rne – ribonuclease E in Vibrio parahaemolyticus

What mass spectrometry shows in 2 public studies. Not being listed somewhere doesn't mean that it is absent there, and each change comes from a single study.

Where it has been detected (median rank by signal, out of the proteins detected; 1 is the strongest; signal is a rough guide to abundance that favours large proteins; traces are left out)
cultured cells  rank 140 of 2200 (1 study)
biofilm  rank 160 of 1600 (1 study)

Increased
proteins secreted into the culture medium by Vibrio parahaemolyticus BB22OP grown in marine LB (3% NaCl); hcp2 deletion (T6SS2 inactive) vs wild type: 2.9-fold (n=3)